== Histidinol-phosphate aminotransferase (hisC) in Methanococcus maripaludis ==

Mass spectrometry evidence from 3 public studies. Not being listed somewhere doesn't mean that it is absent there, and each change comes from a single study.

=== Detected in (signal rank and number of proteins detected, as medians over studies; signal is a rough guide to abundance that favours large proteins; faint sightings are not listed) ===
cultured cells  rank 420 of 730 (3 studies, 400 to 430)
cultured cells (Methanococcus maripaludis with Desulfovibrio vulgaris)  rank 1400 of 3000 (1 study)

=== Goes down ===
HR2 coculture sample 300 vs ancestral coculture, in syntrophic coculture of Methanococcus maripaludis and Desulfovibrio vulgaris: 1.7-fold (n=5)
HR2 coculture sample 1000 vs ancestral coculture, in syntrophic coculture of Methanococcus maripaludis and Desulfovibrio vulgaris: 1.6-fold (n=5)